== Lipid species in human chronic myeloid leukemia cell lines ==

Chronic myeloid leukemia cell lines, which are driven by the BCR-ABL1 fusion kinase, were cultured untreated in RPMI 1640 with fetal bovine serum. Lipids were extracted with isopropanol and measured by reversed-phase chromatography with targeted mass spectrometry in positive ion mode. Each sample comes from a different cell line.

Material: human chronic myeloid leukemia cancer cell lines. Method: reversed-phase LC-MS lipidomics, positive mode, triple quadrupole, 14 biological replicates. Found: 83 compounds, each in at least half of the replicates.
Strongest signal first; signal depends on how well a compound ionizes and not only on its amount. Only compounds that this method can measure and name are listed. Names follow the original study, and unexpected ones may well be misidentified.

name	seen_in
PC 34:1	14/14
PC 32:1	14/14
PC 36:1	14/14
SM 34:1;O2	14/14
PC 36:2	14/14
PC 34:2	14/14
SM 40:1;O2	14/14
SM with a 24:1 acyl chain	14/14
PC 32:0	14/14
PC 36:4	14/14
SM with a 22:1 acyl chain	13/14
PC 36:3	14/14
PC 38:4	14/14
PC 38:2	14/14
PC 38:5	14/14
TG 52:2	14/14
TG 52:1	13/14
TG 54:2	14/14
SM 34:2;O2	14/14
PC 38:6	14/14
TG 50:1	14/14
SM with a 24:0 acyl chain	14/14
TG 54:3	14/14
PC 32:2	14/14
TG 50:2	14/14
TG 52:3	14/14
SM with a 14:0 acyl chain	14/14
TG 48:1	14/14
TG 54:4	14/14
LPC 20:3	13/14
TG 56:3	14/14
LPC 18:0	14/14
TG 54:1	13/14
TG 56:8	12/14
TG 56:4	13/14
TG 56:5	14/14
LPC 16:0	14/14
TG 56:6	14/14
TG 50:0	12/14
TG 54:5	14/14
TG 56:2	13/14
LPE 18:0	14/14
DG 34:2	14/14
TG 54:6	14/14
TG 48:2	14/14
SM with a 18:0 acyl chain	14/14
TG 58:7	14/14
PC 40:6	13/14
TG 56:7	12/14
LPC 20:4	14/14
TG 58:6	13/14
TG 52:4	12/14
TG 48:0	13/14
SM with a 18:1 acyl chain	14/14
TG 54:7	13/14
TG 46:1	11/14
TG 50:3	12/14
PC 34:4	12/14
LPC 18:1	14/14
DG 36:1	14/14
CE 18:1	14/14
PC 34:3	10/14
DG 34:1	14/14
TG 58:8	13/14
TG 46:0	10/14
LPE 22:6	14/14
TG 52:5	12/14
LPE 18:1	14/14
TG 46:2	9/14
SM with a 18:2 acyl chain	12/14
DG 36:2	11/14
CE 20:4	14/14
LPE 20:4	11/14
LPE 16:0	14/14
CE 18:2	14/14
CE 16:1	11/14
CE 18:0	9/14
CE 16:0	12/14
TG 48:3	11/14
LPC 16:1	13/14
CE 20:3	9/14
CE 14:0	7/14
LPC 18:2	7/14

The strongest signals are phosphatidylcholines, led by PC 34:1, together with the sphingomyelins SM 34:1;O2, SM 40:1;O2 and the 24:1 species. Triglycerides, particularly TG 52:2, TG 52:1 and TG 54:2, are the most prominent neutral lipids, and cholesteryl esters give only weak signals.